TRAPPC11 (Trafficking protein particle complex subunit 11), Gallus gallus

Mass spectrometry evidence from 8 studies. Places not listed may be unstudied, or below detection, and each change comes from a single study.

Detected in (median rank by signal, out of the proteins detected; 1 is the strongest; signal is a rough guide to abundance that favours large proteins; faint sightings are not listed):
* brain — #2600 of 6300 (1 study)
* bursa of Fabricius (Gallus gallus with Reticuloendotheliosis virus) — #2700 of 5600 (1 study)
* DT40 cells — #2800 of 5100 (2 studies)
* midbrain — #3500 of 5800 (1 study)
* liver — #3500 of 5300 (1 study)
* chondrogenic micromass culture — #3900 of 5900 (1 study)

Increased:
* day 15 vs day 1 of chondrogenic culture, in chondrogenic micromass cultures from chicken embryonic limb bud chondroprogenitor cells: 1.8-fold (n=3)
* day 6 vs day 1 of chondrogenic culture, in chondrogenic micromass cultures from chicken embryonic limb bud chondroprogenitor cells: 1.8-fold (n=3)

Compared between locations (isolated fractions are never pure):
* migrasomes (trypsin) vs cell body, in Gallus gallus embryo cells: 1.4-fold lower (n=2)